Gallus gallus ACOT9 (Uncharacterized protein)

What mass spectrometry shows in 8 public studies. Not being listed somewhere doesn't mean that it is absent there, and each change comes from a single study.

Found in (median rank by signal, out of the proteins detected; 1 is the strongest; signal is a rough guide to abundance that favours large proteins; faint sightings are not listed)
- breast muscle: rank 380 of 1300 (1 study)
- chondrogenic micromass culture: rank 1200 of 5900 (1 study)
- bursa of Fabricius (Gallus gallus with Reticuloendotheliosis virus): rank 1600 of 5600 (1 study)
- brain: rank 2200 of 6300 (1 study)
- embryonic fibroblasts: rank 1300 of 2300 (1 study)
- DT40 cells: rank 2000 of 5100 (2 studies, 1900 to 2100)

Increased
- day 15 vs day 1 of chondrogenic culture, in chondrogenic micromass cultures from chicken embryonic limb bud chondroprogenitor cells: 1.8-fold (n=3)

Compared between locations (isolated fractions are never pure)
- migrasomes (trypsin) vs cell body, in Gallus gallus embryo cells: 1.9-fold higher (n=2)